PI 34:4

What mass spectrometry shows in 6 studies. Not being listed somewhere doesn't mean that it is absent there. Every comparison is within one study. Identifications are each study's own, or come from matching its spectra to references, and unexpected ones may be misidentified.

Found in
  leaf (Arabidopsis thaliana): 1 study
  root (Arabidopsis thaliana): 1 study
  head (Drosophila melanogaster): 1 study
  BT-549 cells (Homo sapiens): 1 study
  cerebral cortex (Mus musculus): 1 study
  liver (Mus musculus): 1 study
  skeletal muscle (Mus musculus): 1 study
  CH12 cells (Mus musculus): 1 study
  Neuro2A cells (Mus musculus): 1 study

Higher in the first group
  human BT-549 breast cancer cells | eleostearic acid (25 µM, 8 h) vs vehicle, both with non-targeting siRNA | 22-fold (n=3)
  human BT-549 breast cancer cells | eleostearic acid (25 µM, 8 h) vs vehicle, both with ACSL1 siRNA | 17-fold (n=3)